Epb41l3, Erythrocyte membrane protein band 4.1-like 3, Rattus norvegicus

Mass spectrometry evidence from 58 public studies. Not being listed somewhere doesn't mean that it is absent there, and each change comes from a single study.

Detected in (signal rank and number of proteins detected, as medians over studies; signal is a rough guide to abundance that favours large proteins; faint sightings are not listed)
• visual cortex — no. 62 of 1900 (1 study)
• medial prefrontal cortex — no. 150 of 4500 (1 study)
• frontal cortex — no. 170 of 5800 (2 studies, 120 to 220)
• neocortex — no. 140 of 3300 (1 study)
• medial amygdala — no. 180 of 4500 (1 study)
• neurointermediate lobe of pituitary — no. 230 of 7400 (2 studies, 160 to 290)
• trigeminal ganglion — no. 200 of 4800 (1 study)
• cerebellar white matter — no. 240 of 4900 (1 study)
• spinal dorsal horn — no. 150 of 1700 (1 study)
• cerebellum molecular layer — no. 280 of 5100 (1 study)
• hippocampus — no. 280 of 4400 (9 studies, middle half 220 to 460)
• brain — no. 340 of 3300 (4 studies, 85 to 470)
• nucleus accumbens — no. 550 of 5900 (2 studies, 100 to 990)
• spinal cord — no. 590 of 6700 (2 studies, 380 to 810)
• kidney — no. 530 of 5100 (3 studies, 300 to 600)
• kidney tubules — no. 630 of 5900 (1 study)
• cultured neuronal cells — no. 720 of 6300 (1 study)
• glomerulus — no. 750 of 6200 (1 study)
• cortical neurons — no. 700 of 4700 (1 study)
• R28 cells — no. 760 of 4200 (1 study)
• PC12 cells — no. 770 of 3700 (2 studies, 610 to 930)
• cerebral cortex — no. 910 of 3900 (1 study)
• atrial cardiomyocytes — no. 1000 of 4400 (1 study)
• right atrium — no. 1200 of 5700 (1 study)
• INS-1 cells — no. 1200 of 5000 (1 study)
• left atrium — no. 1300 of 5600 (1 study)
• cardiomyocyte-neuron co-culture — no. 920 of 2500 (1 study)
• cardiac fibroblasts — no. 980 of 2800 (1 study)
• primitive heart tube — no. 1600 of 7100 (1 study)
• cardiomyocytes — no. 1400 of 4000 (3 studies, 890 to 2800)
• INS-1E cells — no. 2200 of 6300 (2 studies, 1700 to 2600)
• Sertoli cells — no. 1800 of 4400 (1 study)
• right ventricle — no. 2100 of 5300 (1 study)
• cochlea — no. 1300 of 2000 (1 study)
• heart — no. 2000 of 4600 (3 studies, 850 to 2800)
• testis — no. 2300 of 5600 (1 study)
• left ventricle — no. 2600 of 5400 (1 study)
• lung — no. 3300 of 7600 (2 studies, 1700 to 4800)
• heart primordium — no. 3300 of 7200 (1 study)
• bone marrow mesenchymal stromal cells — no. 4300 of 7300 (1 study)

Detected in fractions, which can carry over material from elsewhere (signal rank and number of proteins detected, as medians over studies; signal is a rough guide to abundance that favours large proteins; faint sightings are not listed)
• hippocampus, synaptoneurosomes — no. 97 of 3800 (1 study)
• frontal cortex, synaptosomes — no. 150 of 6700 (1 study)
• striatum, membranes — no. 220 of 2400 (1 study)
• cultured neuronal cells, culture medium — no. 260 of 2900 (1 study)
• INS-1E cells, nucleus — no. 1300 of 9300 (1 study)
• brain, synaptic vesicles — no. 870 of 3200 (1 study)
• INS-1E cells, membranes — no. 1900 of 9300 (1 study)

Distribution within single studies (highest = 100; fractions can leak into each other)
• right atrium 100, left atrium 90, right ventricle 45, left ventricle 26
• kidney 100, lung 17, testis 13
• fractions of INS-1E cells: nucleus 100, membranes 42, whole 29, cytoplasm 17

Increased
• neonatal rat ventricular myocytes in culture | Tbx18 transduction vs GFP transduction | 1.4-fold (n=5)

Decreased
• angiotumoroids of primary rat breast tumor cells co-cultured with adipose-derived microvascular fragments in low-attachment culture vs spheroids of rat adipose-derived microvascular fragments grown in low-attachment culture | angiotumoroid (tumor cells plus microvascular fragments) vs microvascular fragment spheroid | 2.6-fold (n=4)

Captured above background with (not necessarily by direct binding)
• anti-AKAP2 immunoprecipitations from primary rat cardiac fibroblasts | AKAP2 immunoprecipitation vs control IgG | quantified only in AKAP2 IP (n=3)

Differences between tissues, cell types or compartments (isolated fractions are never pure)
• Rattus norvegicus brain | synaptic vesicle fraction vs synaptosome fraction | 4-fold lower (n=3)
• Rattus norvegicus | brain vs liver | quantified only in brain (n=3)
• Rattus norvegicus | cardiac fibroblasts vs cardiomyocytes | 1.8-fold higher (n=3)
• Rattus norvegicus INS-1E cells | cytoplasm vs total lysate | 2.1-fold lower (n=3)
• Rattus norvegicus INS-1E cells | nucleus vs total lysate | 3.3-fold higher (n=3)
• Rattus norvegicus | kidney vs liver | quantified only in kidney (n=3)
• heart tissue of rats | left atrium vs left ventricle | 3.5-fold higher (n=3)
• Rattus norvegicus | lung vs kidney | 6.3-fold lower (n=4)
• heart tissue of rats | right atrium vs right ventricle | 2.2-fold higher (n=3)
• Rattus norvegicus | testis vs kidney | 7.4-fold lower (n=4)

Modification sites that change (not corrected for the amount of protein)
• S582 phosphorylation (A3E0T0): kidney of Wistar rats | cyclosporine A (3 days) vs saline vehicle | 1.9-fold higher (n=4)